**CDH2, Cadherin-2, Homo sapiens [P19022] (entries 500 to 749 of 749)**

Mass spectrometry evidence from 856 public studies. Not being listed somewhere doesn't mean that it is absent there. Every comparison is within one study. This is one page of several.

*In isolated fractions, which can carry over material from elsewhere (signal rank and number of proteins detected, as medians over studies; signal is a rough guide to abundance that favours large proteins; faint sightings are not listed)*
* PC-3 cells, extracellular vesicles  rank 280 of 1000 (1 study)
* A549 cells, late endosomes (Homo sapiens with Influenza A virus)  rank 770 of 7200 (1 study)
* amniotic mesenchymal stem cells, culture medium  rank 290 of 970 (1 study)
* keratinocytes, culture medium  rank 320 of 1200 (1 study)
* T47D cells, mitochondria  rank 430 of 2100 (1 study)
* fibroblasts, nucleus (Homo sapiens with Murine respirovirus)  rank 780 of 6600 (1 study)
* trophectoderm stem cells, extracellular vesicles  rank 460 of 2300 (1 study)
* fetal cortex cerebroids, cellular CHAPS-soluble fraction  rank 510 of 2700 (1 study)
* hippocampus, RIPA buffer extract  rank 650 of 4200 (1 study)
* retina, RIPA buffer extract  rank 680 of 4600 (1 study)
* iPSC-derived motor neurons, synaptosomes  rank 590 of 3300 (1 study)
* fibroblasts, nucleus  rank 840 of 6600 (1 study)
* white matter, extracellular vesicles  rank 660 of 3500 (1 study)
* SK-N-AS cells, plasma membrane  rank 740 of 4400 (1 study)
* angular gyrus, sarkosyl-insoluble fraction  rank 1000 of 7500 (1 study)
* HEK293 cells, mitochondria  rank 700 of 3400 (5 studies, 610 to 1400)
* HNSCC cell lines, culture medium  rank 670 of 3000 (1 study)
* plasma cells, cell surface  rank 760 of 3500 (1 study)
* HEK293F cells, nucleus  rank 960 of 5100 (1 study)
* fibroblasts, mitochondria  rank 660 of 2300 (1 study)
* brain white matter, myelin  rank 930 of 4600 (1 study)
* LAPC-4 cells, extracellular vesicles  rank 1100 of 5600 (1 study)
* Huh7 cells, nucleus  rank 930 of 4200 (1 study)
* HEK293 cells, chromatin  rank 960 of 4500 (1 study)
* colorectal cancer organoids, culture medium  rank 890 of 3700 (1 study)
* Huh7 cells, cytoplasm  rank 1200 of 5700 (1 study)
* pancreatic cancer cell lines, nucleus  rank 810 of 2800 (1 study)
* MM.1S cells, cell surface  rank 820 of 2900 (1 study)
* angular gyrus, Sarkosyl-soluble fraction  rank 990 of 4000 (1 study)
* NCCIT cells, membranes  rank 910 of 3400 (1 study)
* cerebral cortex, synaptoneurosomes  rank 1200 of 5400 (1 study)
* HEK293 cells, nucleoplasm  rank 1000 of 3400 (1 study)
* hippocampus, lysis buffer extract  rank 1200 of 4300 (1 study)
* kidney organoids, cellular fraction  rank 1200 of 4100 (1 study)
* rhabdomyosarcoma cells, membranes  rank 1300 of 4500 (1 study)
* HBEC34-KT cells, culture medium  rank 1400 of 5000 (1 study)
* engineered vascular tissue, soluble extract  rank 1800 of 8100 (1 study)
* iPSC-derived cardiac fibroblast matrix, decellularized extracellular matrix  rank 1700 of 5700 (1 study)

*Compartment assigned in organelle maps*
* plasma membrane  U2OS cells, Flp-In 293 cells, MRC-5 cells, fibroblasts, U251 cells, HEK293 cells, SGBS preadipocytes, iNeurons, CFBE41o- cells, A549 cells

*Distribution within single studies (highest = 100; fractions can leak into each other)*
* autonomic ganglia cancer cell lines 100, central nervous system cancer cell lines 84, thyroid cancer cells 56, biliary tract cancer cell lines 49, down to large intestine cancer cell lines 4
* hCMEC/D3 cells plasma membrane 100, hCMEC/D3 cells crude membranes 56, HBMEC/ciB cells plasma membrane 25, HBMEC/ciB cells crude membranes 16
* BT-549 cells 100, HCC1187 cells 40, HCC1569 cells 18, HCC1937 cells 13, down to LCC2 cells 10
* SUM149PT cells 100, MDA-MB-157 cells 95, HCC1143 cells 71, HCC38 cells 66, down to MCF7 cells 20
* BT-549 cells 100, MDA-MB-453 cells 16, SUM185PE cells 12, HCC1937 cells 12, down to MDA-MB-468 cells 10
* cortical neurons 100, neural progenitor cells 27
* foreskin fibroblasts 100, embryoid bodies 97, induced pluripotent stem cells 34
* embryoid bodies 100, foreskin fibroblasts 88, embryonic stem cells 44
* foreskin fibroblasts 100, embryonic stem cells 40, embryoid bodies 31
* RS4;11 cells cell surface 100, SEM cells cell surface 78, TOM-1 cells cell surface 4, SUP-B15 cells cell surface 3, down to KOPN-8 cells cell surface 1
* SH-4 cells 100, RPMI-7951 cells 63, A375 cells 54, SK-MEL-3 cells 38, down to G-361 cells 19
* RPMI-8402 cells 100, MOLT-14 cells 73, KARPAS-45 cells 67, 697 cells 66, down to Kasumi-9 cells 13
* COR-L24 cells 100, TT cells 89, SU.86.86 cells 49, KYSE-270 cells 35
* HFE cells 100
* fractions of trophectoderm stem cells: extracellular vesicles 100, whole 14, nanovesicles 8
* SK-N-AS cells 100, HEK293T cells 19, Jurkat cells 2, CAL-33 cells 2
* RPE1 cells 100, HEK293T cells 43, U2OS cells 43, HCT116 cells 2
* SNU-387 cells 100, HuH-6 cells 86, PH5CH hepatocytes 63, SNU-182 cells 45, down to PLC/PRF/5 cells 3
* SK-MEL-147 cells 100, LPS141 cells 68, SK-MEL-2 cells 11, Jurkat cells 7
* GAMG cells 100, U2OS cells 65, HepG2 cells 43, A549 cells 21, down to MCF7 cells 1
* SNU-387 cells 100, Huh-6 cells 87, PH5CH cells 63, PH5CM-LTb1 cells 53, down to PLC/PRF/5 cells 3
* GIN31 cells 100, astrocytes 64, GIN8 cells 51, GIN28 cells 39
* SK-OV-3 cells 100, JHOC-5 cells 49, OVSAHO cells 38, KURAMOCHI cells 38, down to IGROV1 cells 13
* fractions of neural stem cells: nucleus 100, whole 50, cytosol 35
* T47D cells mitochondria 100, MDA-MB-231 cells mitochondria 12, MCF-12F cells mitochondria 3

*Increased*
* doxycycline-induced EWSR1-FLI1 knockdown vs untreated — human A673 Ewing sarcoma cells with doxycycline-inducible EWSR1-FLI1 shRNA — 2.1× (n=3)
* myelomeningocele vs healthy fetuses — amniotic fluid supernatant from human fetal pregnancies — 1.5× (n=18)
* osteogenic induction for 14 days vs growth medium (day 0), mock control cells — human ASC/TERT1 adipose-derived mesenchymal stem cells carrying an empty vector — 3× (n=3)
* paraquat (100 µM, 24 h) vs untreated — primary human brain microvascular endothelial cells — 3.5× (n=3)
* BT-549 triple-negative breast cancer cells vs non-tumorigenic MCF-10A cells — human BT-549 breast cancer cells vs human MCF-10A breast epithelial cells — 18× (n=9)
* day 25 vs day 0 of differentiation — human cerebral organoids derived from stem cells — 1.7× (n=4)
* day 43 vs day 0 of differentiation — human cerebral organoids derived from stem cells — 1.8× (n=4)
* day 70 vs day 0 of differentiation — human cerebral organoids derived from stem cells — 1.8× (n=4)
* day 120 vs day 0 of differentiation — human cerebral organoids derived from stem cells — 1.8× (n=4)
* 1% O2 vs 20% O2 for 7 days — primary human coronary artery endothelial cells cultured for 7 days — 2× (n=5)
* wild-type anastellin (30 µM, 24 h) vs untreated — conditioned basal media from primary human coronary artery smooth muscle cells — 2× (n=3)
* L37AY40A mutant anastellin (30 µM, 24 h) vs untreated — conditioned basal media from primary human coronary artery smooth muscle cells — 2.9× (n=3)
* neurons vs neural progenitor cells — cortical neurons differentiated from human induced pluripotent stem cells vs neural progenitor cells differentiated from human induced pluripotent stem cells — 3.2× (n=6)
* cortical organoids (IDMA medium) vs undifferentiated iPSCs — 10-week cortical organoids differentiated from human induced pluripotent stem cells vs human induced pluripotent stem cells (UCLiOO017-A-1 line) — 5.4× (n=3)
* cortical organoids (BrainPhys medium) vs undifferentiated iPSCs — 10-week cortical organoids differentiated from human induced pluripotent stem cells vs human induced pluripotent stem cells (UCLiOO017-A-1 line) — 2.4× (n=3)
* doxycycline-induced anti-PRSS35 shRNA vs anti-PRSS35 shRNA without doxycycline (DMSO) — extracellular matrix purified from cultured human dermal fibroblasts with inducible shRNA, treated with sorbitol — 3.7× (n=3)
* embryoid bodies vs iPSCs — embryoid bodies differentiated from human hi12 iPSCs vs human hi12 induced pluripotent stem cells — 2.8× (n=3)
* embryoid body differentiation vs undifferentiated stem cells — embryoid bodies differentiated from human H9 embryonic stem cells vs human H9 embryonic stem cells — 2.2× (n=3)
* YRDC knockdown vs control knockdown, both in high threonine medium — human GSC456 glioblastoma stem cells — 1.3× (n=4)
* chloroquine vs untreated, both DDI2 knockout — human Hap1 cells — 2.1× (n=2)
* gefitinib-resistant HCC827/GR vs parental HCC827 — human HCC827 lung adenocarcinoma cells — quantified only in GR resistant (n=3)
* TGFB1 (10 ng/mL, 48 h) vs untreated — human HCCLM3 hepatocellular carcinoma cells — 1.7× (n=3)
* MRPS31 knockout vs wild type — human HEK293 cells — 1.8× (n=4)
* ATPAF1, ATPAF2 and FMC1 triple knockout vs wild type — mitoplasts from human HEK293 cells — 1.6× (n=2)
* POMGNT1 knockout vs wild type — human HEK293T cells — 2.8× (n=5)
* TSPAN2 overexpression vs CD63 overexpression — extracellular vesicles from human HEK-293T cells — 1.9× (n=3)
* cPDS vs untreated — human HEK293T cells — 1.5× (n=5)
* NDUFB3 knockout vs wild type — human HEK293T cells — 1.6× (n=3)
* TIMMDC1 knockout vs wild type — human HEK293T cells — 1.6× (n=3)
* LYSET knockout vs wild type — lysosomes purified from human HEK293T cells — 3.2× (n=3)
* MG132 (from 2 h after infection) vs no MG132, in vaccinia virus infection at 12 h — human HFFF-TERT fibroblasts — 1.4× (n=3)
* 10 mM FAC vs untreated — human Huh7 hepatoma cells — 1.5× (n=4)
* induced hepatocytes vs iPSCs, both control — induced hepatocytes differentiated from human iPSCs in culture vs human induced pluripotent stem cells — 8.9× (n=5)
* Ngn2-induced neurons (18 days) vs hiPSCs — human hiPSC-derived Ngn2-induced neurons vs human hiPSCs — 7.5× (n=2)
* day 2 vs day 0 of neuronal differentiation — H9 human embryonic stem cells differentiating into induced neurons by NGN2 induction — 1.8× (n=2)
* day 4 vs day 0 of neuronal differentiation — H9 human embryonic stem cells differentiating into induced neurons by NGN2 induction — 3× (n=2)
* day 6 vs day 0 of neuronal differentiation — H9 human embryonic stem cells differentiating into induced neurons by NGN2 induction — 3.4× (n=2)
* day 8 vs day 0 of neuronal differentiation — H9 human embryonic stem cells differentiating into induced neurons by NGN2 induction — 3.3× (n=2); this study has 2 more such comparisons
* 9 days of differentiation vs undifferentiated iPSCs — human iPSC-derived NGN2-induced glial-free excitatory neurons (igNeurons) differentiated from iPSCs — 11× (n=3)
* day 40 neurons vs undifferentiated iPSCs — human iPSC-derived NGN2-induced glial-free excitatory neurons (igNeurons) differentiated from iPSCs — 9× (n=3)
* day 7 of neuronal induction vs undifferentiated iPSCs — human iPSC-derived cells carrying doxycycline-inducible NGN2, cultured feeder-free — 2× (n=3)
* day 14 of neuronal induction vs undifferentiated iPSCs — human iPSC-derived cells carrying doxycycline-inducible NGN2, cultured feeder-free — 2.7× (n=3)
* pro-fibrotic conditions (no bFGF, higher seeding density) vs control (bFGF) — decellularized extracellular matrix deposited by iPSC-derived cardiac fibroblasts — 3.1× (n=3)
* day 60 vs day 5 of maturation, wild type — human iPSC-derived cardiomyocytes — 5.2× (n=3)
* iPSC-derived endothelial cells (day 21) vs undifferentiated iPSCs — human iPSC-derived endothelial cells vs human induced pluripotent stem cells — 2.9× (n=3)
* day 3 of neuronal differentiation vs undifferentiated iPSCs — human KOLF2.1J iPSCs differentiated into neurons in culture — 3.6× (n=5)
* day 7 of neuronal differentiation vs undifferentiated iPSCs — human KOLF2.1J iPSCs differentiated into neurons in culture — 7× (n=5)
* day 10 of neuronal differentiation vs undifferentiated iPSCs — human KOLF2.1J iPSCs differentiated into neurons in culture — 5.2× (n=5)
* day 14 of neuronal differentiation vs undifferentiated iPSCs — human KOLF2.1J iPSCs differentiated into neurons in culture — 4.8× (n=5); this study has 2 more such comparisons
* day 1 vs day 0 of doxycycline-induced NGN3 differentiation — human NGN3-inducible iPSC-derived neurons (NGN3m line) differentiated in culture — 2.6× (n=3)
* day 3 vs day 0 of doxycycline-induced NGN3 differentiation — human NGN3-inducible iPSC-derived neurons (NGN3m line) differentiated in culture — 6.1× (n=3)
* day 5 vs day 0 of doxycycline-induced NGN3 differentiation — human NGN3-inducible iPSC-derived neurons (NGN3m line) differentiated in culture — 36× (n=3)
* day 5 vs day 3 of doxycycline-induced NGN3 differentiation — human NGN3-inducible iPSC-derived neurons (NGN3m line) differentiated in culture — 5.8× (n=3)
* day 4 of differentiation vs day 0 iPSCs — human Ff-I01 iPSCs differentiated into hepatocyte-like cells in 2D culture — 4.4× (n=2)
* day 7 of differentiation vs day 0 iPSCs — human Ff-I01 iPSCs differentiated into hepatocyte-like cells in 2D culture — 5.9× (n=3)
* day 9 of differentiation vs day 0 iPSCs — human Ff-I01 iPSCs differentiated into hepatocyte-like cells in 2D culture — 6.7× (n=3)
* day 11 of differentiation vs day 0 iPSCs — human Ff-I01 iPSCs differentiated into hepatocyte-like cells in 2D culture — 8.5× (n=3); this study has 3 more such comparisons
* chronic BRAF-inhibitor resistant vs parental, both DMSO-treated — human K029A melanoma cells — 9.8× (n=3)
* day 15 of differentiation vs day 0, wild type — human LUHMES cells differentiated towards neurons in culture — 4.7× (n=3)
* large cell neuroendocrine carcinoma vs adenocarcinoma — early-stage non-small cell lung cancer tumours — 4× (n=10)
* TGF-β1 vs untreated — conditioned medium of human LX-2 hepatic stellate cell line — 1.7× (n=4)
* TGF-β1 (10 days) vs untreated — human MCF10A cells — 1.6× (n=2)
* TGFb1 (20 ng/ml, 5 h) vs untreated, both with SETDB1 knockdown — conditioned medium of immortalized Duchenne muscular dystrophy human myotubes — quantified only in siSETDB1 + TGFb (n=3)
* day 21 neural stem cells vs day 0 iPSCs — 3D neural stem cell spheroids derived from human SBAD2 iPSCs by neural induction vs human SBAD2 induced pluripotent stem cells — quantified only in D21 control (n=5)
* RMC-7977 (168 h) vs DMSO — human PANC-1 pancreatic cancer cells — 1.7× (n=3)
* IL-1β priming vs unprimed — conditioned medium of placenta-derived mesenchymal stromal cells from human donors — 1.8× (n=3)
* doxycycline-induced EWSR1-FLI1 knockdown vs untreated — human RD-ES Ewing sarcoma cells with doxycycline-inducible EWSR1-FLI1 shRNA — 2.2× (n=3)
* day 3 vs day 0 of neuronal induction, 2D culture — human ReNcell neural stem cells differentiated into neurons — 1.6× (n=2)
* day 8 vs day 0 of neuronal induction, 2D culture — human ReNcell neural stem cells differentiated into neurons — 1.6× (n=2)
* FT671 vs DMSO, undifferentiated — human SH-SY5Y neuroblastoma cells — 1.8× (n=3)
* retinoic acid in 10% FBS for 6 days vs undifferentiated — human SH-SY5Y neuroblastoma cells — 1.5× (n=3)
* retinoic acid then retinoic acid plus TPA in 10% FBS for 6 days vs undifferentiated — human SH-SY5Y neuroblastoma cells — 2× (n=3)
* retinoic acid then retinoic acid plus TPA in 3% FBS for 6 days vs undifferentiated — human SH-SY5Y neuroblastoma cells — 1.7× (n=3)
* differentiation for 10 days vs undifferentiated, wild type — human SH-SY5Y neuroblastoma cells — 1.5× (n=3)
* 500 nM decitabine vs untreated — human SKOV3-IP1 ovarian cancer cells — 1.9× (n=3)
* 1 day vs 0 min of differentiation — human pluripotent stem cells differentiating into cerebral organoids — 1.6× (n=4)
* 4 days vs 0 min of differentiation — human pluripotent stem cells differentiating into cerebral organoids — 2.3× (n=4)
* 8 days vs 0 min of differentiation — human pluripotent stem cells differentiating into cerebral organoids — 2.5× (n=4)
* MZ1-resistant vs parental — human SUM159 breast cancer cells — 2× (n=4)

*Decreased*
* 6-thioguanine vs untreated, in parental cells — human A375 melanoma cells — quantified only in parental untreated (n=3, technical repeats)
* adrenocortical tumour vs normal adrenal tissue — adrenal gland tissue from children — 1.8× (n=32)
* nsp15 H235A EndoU mutant vs wild-type SARS-CoV-2 (72 h) — human stem cell-derived lung alveolar type II epithelial cells — 1.9× (n=3)
* 4 months after COVID-19 vs acute phase — serum from human adults depleted of abundant proteins — 1.9× (n=16)
* triple-negative breast tumor vs matched adjacent non-tumor tissue — surgically resected breast tissue from patients with triple-negative breast cancer — 3.2× (n=9)
* subarachnoid hemorrhage vs control — cerebrospinal fluid from human patients — 1.8× (n=4)
* leader vs follower subpopulation — conditioned medium of human H1299 leader subpopulation cells vs conditioned medium of human H1299 follower subpopulation cells — 5.2× (n=4)
* embryoid body differentiation vs undifferentiated stem cells — embryoid bodies differentiated from human HS980 embryonic stem cells vs human HS980 embryonic stem cells — 1.3× (n=3)
* USP18 knockout vs wild type, both treated with IFN — human HAP1 cells — quantified only in WT + IFN (n=3)
* COX6B1 knockout vs wild type — human HEK293 cells — 2.2× (n=3)
* doxycycline-induced SPG7 E409Q vs uninduced (DMSO) — human HEK cells with inducible His-tagged SPG7 — 1.5× (n=5)
* JMJD5 (KDM8) knockout vs wild type — human HepG2 cells — 2.6× (n=3)
* HCMV infection (48 h) vs mock, in ZAP knockout cells — human HFF-1 foreskin fibroblasts — 1.6× (n=4)
* HCMV infection (72 h) vs mock, in ZAP knockout cells — human HFF-1 foreskin fibroblasts — 1.7× (n=4)
* vaccinia virus 12 h vs 18 h mock — human HFFF-TERT fibroblasts — 1.4× (n=3)
* vaccinia virus 18 h vs 18 h mock — human HFFF-TERT fibroblasts — 1.5× (n=3)
* vaccinia virus infection (18 h) vs mock — human HFFF-TERT fibroblasts, cell-surface glycoprotein enrichment — 1.7× (n=2)
* MERS-CoV infection (24 h) vs mock — human Huh7 hepatoma cells — 1.5× (n=3)
* 5 uM alpha-amanitin (24 h) vs DMSO control — secretome (conditioned medium) of human Huh-7 cells — 1.9× (n=2)
* replicative senescent vs proliferative, both ATP-supplemented — NP-40-insoluble fraction of human IMR90 lung fibroblasts — 1.6× (n=4)
* replicative senescent vs proliferative, both ATP-supplemented — NP-40-soluble fraction of human IMR90 lung fibroblasts — 1.7× (n=4)
* Inflachromene (5 days) vs untreated — proliferative early-passage human IMR90 lung fibroblasts — 1.7× (n=3)
* iPSC 201B7 vs parental dermal fibroblasts — human induced pluripotent stem cells 201B7 vs human dermal fibroblasts HDF1388 in culture — 2.3× (n=3)
* JC polyomavirus infection (day 28) vs mock infection — small extracellular vesicles from the supernatant of human iPSC-derived astrocytes — 1.6× (n=4)
* TNFα and IL-1β stimulation (14 days) vs unstimulated — small extracellular vesicles from the supernatant of human iPSC-derived astrocytes — 1.7× (n=5)
* day 17 of differentiation vs day 0 — human induced pluripotent stem cells differentiated into keratinocytes in culture — 1.5× (n=5)
* HSV-1 (MOI 0.1, 5 days) vs mock infection — human iPSC-derived (KOLF2.1J) neurons differentiated for 21 days — 2.4× (n=3)
* HSV-1 (MOI 1, 5 days) vs mock infection — human iPSC-derived (KOLF2.1J) neurons differentiated for 21 days — 4.8× (n=3)
* HSV-1 (MOI 5, 5 days) vs mock infection — human iPSC-derived (KOLF2.1J) neurons differentiated for 21 days — 3.5× (n=3)
* 50 µM forskolin (24 h) vs ethanol solvent control — human KGN granulosa tumor cells — 1.5× (n=3)
* chromophobe renal cell carcinoma tumour vs adjacent healthy kidney tissue — adjacent non-tumour kidney tissue from patients with chromophobe renal cell carcinoma — quantified only in healthy kidney (n=10)
* middle-aged (48-64 years) vs young (18-22 years) transparent lenses — urea-insoluble fraction of human lenses — 23× (n=4)
* severe alcohol-related hepatitis vs healthy liver — RIPA-insoluble protein fraction of human liver tissue — 4.2× (n=11)
* palbociclib (7 days) vs DMSO — serum-free culture medium of human MDA-MB-231 breast cancer cells — 1.7× (n=3)
* palbociclib (24 h) vs DMSO — human MM.1S multiple myeloma cells — 1.3× (n=2)
* YKL-06-102 (24 h) vs DMSO — human MM.1S multiple myeloma cells — 1.5× (n=2)
* day 10 vs day 1 of differentiation, without IGF1 — primary human myotubes differentiated in culture from skeletal muscle myoblasts in serum-free medium — 2.1× (n=4)
* day 59 duct-like organoids vs day 13 pancreatic progenitors — pancreatic cells differentiated in vitro from human embryonic stem cell line HUES8 — 5× (n=3)
* long-term zinc treatment vs untreated — human PC-3 prostate cancer cells — 3.4× (n=3)
* STAU1 knockdown vs control — human RD embryonal rhabdomyosarcoma cells — 3.2× (n=3)
* palbociclib alone (enlarged) vs palbociclib plus Torin1 for 6 days — human RPE1 cells arrested in G1 with palbociclib — 1.4× (n=3)
* enlarged cells vs contact-inhibited cells, both in palbociclib for 6 days — human RPE1 cells arrested in G1 with palbociclib — 1.4× (n=3)
* rosiglitazone vs DMSO (8 days) — in vitro differentiated human SGBS adipocytes — 1.6× (n=3)
* 10 µM TCBPS vs DMSO (8 days) — in vitro differentiated human SGBS adipocytes — 1.8× (n=4)
* 32 °C vs 37 °C in non-silencing control cells — human U-2 OS osteosarcoma cells — 1.8× (n=4)
* 32 °C vs 37 °C in CPSF6 knockdown cells — human U-2 OS osteosarcoma cells — 1.9× (n=4)
* CKD stage 3 vs healthy controls — urine of adult people — 12× (n=6)
* CKD stage 5 vs healthy controls — urine of adult people — 25× (n=6)
* CKD stage 5 vs CKD stage 1 — urine of adult people — 12× (n=9)
* recipients 4 weeks after transplantation vs donors before transplantation — urine of people in living kidney transplantation — 1.6× (n=23)
* etoposide-resistant WERI-ETOR vs parental WERI-RB1 — human WERI-RB1 retinoblastoma cells — 3.9× (n=5)
* aging vs control — human WI-38 fibroblast cells — 1.9×

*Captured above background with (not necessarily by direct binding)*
* FLAG-SPSB1 pull-down vs empty vector pull-down — anti-FLAG pull-downs from human 293FT cells — 250× (n=4)
* TMEM192-HA Lyso-IP of wild type cells vs cells without HA tag — anti-HA Lyso-IP from human ARPE19 cells — 2.1× (n=4)
* P44L HA-N-MYC pull-down vs control pull-down — anti-HA pull-downs from human HEK293 cells — 2.6× (n=2)
* EPHB6-BirA*-FLAG pull-down vs YFP-BirA*-FLAG control — streptavidin pull-downs from human Flp-In T-REx HEK293 cells expressing BirA* fusion proteins, treated with tetracycline and biotin — 8.3× (n=3)
* APEX2-CFTR WT pull-down vs non-transfected cells — streptavidin pull-downs of biotinylated proteins from human HEK293 cells — quantified only in APEX2-CFTR WT (n=3)
* EGFP-MAST1 truncation mast168 pull-down vs EGFP alone — GFP-Trap pull-downs from human HEK293 cells overexpressing EGFP-tagged constructs — 9.2× (n=3)
* hydroxylamine-treated (S-palmitoylated protein enrichment) vs no hydroxylamine control — acyl-biotin exchange streptavidin pull-downs from human HEK293 cells — quantified only in hydroxylamine (n=4)
* ALFA-calnexin pull-down vs empty vector pull-down — anti-ALFA pull-downs from human HEK293T CNX knockout cells — quantified only in ALFA-CNX (n=3)
* APEX2-SEC13 vs APEX2 alone, in parental cells — human 293T cells expressing APEX2 alone or APEX2-tagged ER exit site components — quantified only in PAR SEC13 (n=4)
* APEX2-SEC13 vs APEX2 alone, in TECPR2 mutant cells — human 293T cells expressing APEX2 alone or APEX2-tagged ER exit site components — quantified only in MUT SEC13 (n=4)
* biotinylated glycoproteins vs non-biotinylated background, parental cells — culture medium of human 293T cells — quantified only in PAR secretome (n=4)
* biotinylated glycoproteins vs non-biotinylated background, parental cells — cell surface of human 293T cells — 1100× (n=4)
* biotinylated glycoproteins vs non-biotinylated background, TECPR2 mutant cells — cell surface of human 293T cells — 1100× (n=4)
* miniTurbo-CSNK1G1 (30 min biotin) vs miniTurbo-V5 alone (60 min biotin) — streptavidin pull-downs from human HEK293T cells — quantified only in CK1γ1 bait (n=3)
* miniTurbo-CSNK1G2 (30 min biotin) vs miniTurbo-V5 alone (60 min biotin) — streptavidin pull-downs from human HEK293T cells — quantified only in CK1γ2 bait (n=3)
* miniTurbo-CSNK1G3 (30 min biotin) vs miniTurbo-V5 alone (60 min biotin) — streptavidin pull-downs from human HEK293T cells — quantified only in CK1γ3 bait (n=3)
* EPHA2-BirA*-FLAG BioID vs YFP-BirA*-FLAG control — streptavidin pull-downs from human HEK293 T-REx cells expressing BirA*-FLAG fusions, induced with tetracycline and treated with biotin — 5.9× (n=3)
* PRICKLE3 miniTurboID vs miniTurboID alone — streptavidin pull-downs of biotinylated proteins from human HEK293 T-REx cells expressing miniTurboID-V5 — 6.1× (n=5)
* TLR7 probe vs IgG control — streptavidin pull-downs of cell-surface proximity-labelled human MEL562 melanoma cells — quantified only in TLR7 probe (n=3)
* Ac4GalNAz-labelled pull-down vs vehicle (DMSO) pull-down — streptavidin pull-downs of newly synthesized extracellular matrix proteins from human NCI-H358 lung carcinoma cells grown in decellularized rat lung scaffolds — quantified only in scaffold Ac4GalNAz (n=3)
* endocytosed biotinylated capture vs control capture, hypoxia — streptavidin pull-downs from patient-derived glioblastoma culture U3047MG — 41× (n=3)
* surface-biotinylated capture vs control capture, hypoxia — streptavidin pull-downs from patient-derived glioblastoma culture U3017MG — 23× (n=3)
* endocytosed biotinylated capture vs control capture, hypoxia — streptavidin pull-downs from patient-derived glioblastoma culture U3017MG — 9.7× (n=3)
* surface-biotinylated capture vs control capture, normoxia — streptavidin pull-downs from human U87MG glioma cells — 11× (n=3)
* surface-biotinylated capture vs control capture, hypoxia — streptavidin pull-downs from human U87MG glioma cells — 5.1× (n=3)
* endocytosed biotinylated capture vs control capture, normoxia — streptavidin pull-downs from human U87MG glioma cells — 3.6× (n=3)

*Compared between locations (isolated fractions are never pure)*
* amniotic mesenchymal stem cell medium vs amniotic epithelial cell medium — Homo sapiens culture medium — 5.1× higher (n=3)
* CAF secretome vs colorectal cancer cell secretome — Homo sapiens culture medium — 1.3× higher (n=9)
* P1 subpopulation vs unfractionated bulk sEVs — Homo sapiens cardiac progenitor cells extracellular vesicles — 2.1× higher (n=4)
* isolated cerebral vessels vs bulk cortical tissue — cortical brain tissue of healthy adult humans — 4.3× lower (n=4)
* extracellular vesicles vs input CSF — Homo sapiens cerebrospinal fluid — 5.3× lower (n=2, technical repeats)
* nucleus vs cytoplasm in mock-infected cells — Homo sapiens cultured cells — 8× higher (n=4)
* fibroblasts vs iPSCs — Homo sapiens — 2.9× higher (n=3)
* foreskin fibroblasts vs H9 embryonic stem cells — Homo sapiens — 2× higher (n=3)
* foreskin fibroblasts vs HS980 embryonic stem cells — Homo sapiens — 2.4× higher (n=3)
* plasma membrane vs crude membrane in HBMEC/ciB cells — Homo sapiens HBMEC/ciB cells — 1.5× higher (n=3)
* HBMEC/ciB vs hCMEC/D3 plasma membrane — Homo sapiens plasma membrane — 3.9× lower (n=3)
* plasma membrane vs crude membrane in hCMEC/D3 cells — Homo sapiens hCMEC/D3 cells — 1.7× higher (n=3)
* nuclear fraction vs cytoplasmic fraction — Homo sapiens HEK293F cells — 4.7× higher (n=4)
* hepatic stellate cells vs hepatocytes — Homo sapiens — 3.4× higher (n=3)
* HepG2 cells vs PH5CH hepatocytes — Homo sapiens — 1.9× lower (n=3)
* HLE cells vs PH5CH hepatocytes — Homo sapiens — 4.4× lower (n=3)
* neurites vs somata, wild-type ZNF804A — Homo sapiens iPSC-derived cortical neurons — 1.5× higher (n=5)
* left atrium vs left ventricle — human heart tissue biopsies from patients undergoing mitral valve surgery — 3.3× lower (n=3)
* CD44-negative GLAST-negative oligodendrocyte-like cells vs CD44-positive GLAST-positive astrocyte-like cells — sorted cells of the IDH1-mutant astrocytoma-derived line LGG275 after growth factor withdrawal — 1.8× lower (n=3)
* liver sinusoidal endothelial cells vs hepatocytes — Homo sapiens — 16× lower (n=3)
* nucleus vs whole cell input — human neural stem cells — 1.9× higher (n=4)
* nucleus vs cytosol — human neural stem cells — 2.7× higher (n=4)
* islets vs exocrine tissue, non-pregnant — Homo sapiens — 2.8× higher (n=6)
* fibroblast-like synoviocytes vs mesenchymal stromal cells — Homo sapiens — 10× lower (n=5)
* extracellular vesicles vs whole cell lysate — Homo sapiens trophectoderm stem cells — 7.8× higher (n=6)

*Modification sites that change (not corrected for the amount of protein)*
* K756 ubiquitylation (GlyGly on lysine) (P19022): atrial fibrillation vs sinus rhythm — left atrial appendage tissue of patients undergoing cardiac valve surgery — 1.8× higher (n=3)
* K756 ubiquitination (GlyGly-lysine) (P19022): TRAF7 knockdown vs GFP shRNA control — human meningeal cells derived from primary cells, cultured in vitro — 2.3× higher (n=3)
* S824 phosphorylation (P19022): 10% serum (10 min) vs untreated — human cardiac myocytes (HCM) in culture — 5.9× higher (n=4)
* S824 phosphorylation (P19022): 10% serum (10 min) vs untreated — human ML-1 cells — 4.4× higher (n=4)